Title: Vha26 (V-type proton ATPase subunit E) in Drosophila melanogaster

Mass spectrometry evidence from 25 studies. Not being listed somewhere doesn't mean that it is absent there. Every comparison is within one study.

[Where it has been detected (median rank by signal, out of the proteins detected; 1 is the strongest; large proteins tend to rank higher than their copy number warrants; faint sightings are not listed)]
prepupa | no. 95 of 6900 (1 study)
larva | no. 94 of 5100 (2 studies, 64 to 120)
female reproductive tract | no. 60 of 1700 (1 study)
midgut | no. 60 of 1400 (3 studies, 32 to 61)
head | no. 140 of 4600 (4 studies, 73 to 220)
whole body | no. 100 of 2500 (4 studies, 40 to 150)
preblastoderm embryo extract | no. 110 of 2500 (1 study)
testis | no. 200 of 5700 (1 study)
S2R+ cells | no. 480 of 4200 (1 study)
flight muscle | no. 360 of 2200 (1 study)
embryo | no. 310 of 1600 (1 study)
trachea | no. 220 of 700 (1 study)
S2 cells (Drosophila melanogaster with Cricket paralysis virus) | no. 320 of 1400 (1 study)
S2 cells | no. 340 of 1400 (1 study)
male accessory gland | no. 420 of 1500 (1 study)

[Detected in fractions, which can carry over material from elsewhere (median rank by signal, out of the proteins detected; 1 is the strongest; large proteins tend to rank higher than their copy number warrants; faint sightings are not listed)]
brain, mitochondria | no. 33 of 2000 (1 study)
L2-4 cells, cytoplasm | no. 160 of 3300 (1 study)
L2-4 cells, membranes | no. 180 of 3900 (1 study)
ovarian somatic cells, chromatin | no. 100 of 690 (1 study)
L2-4 cells, soluble nuclear extract | no. 300 of 3800 (1 study)
L2-4 cells, final pellet | no. 290 of 3300 (1 study)
S2 cells, lipid droplets | no. 340 of 4100 (1 study)
L2-4 cells, chromatin | no. 480 of 3400 (1 study)

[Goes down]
P. entomophila infection (16 h) vs uninfected — dissected guts of adult female Drosophila melanogaster — 1.6× (n=5)

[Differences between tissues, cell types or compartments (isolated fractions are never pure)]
jump muscle vs flight muscle — Drosophila melanogaster — 1.4× higher (n=2)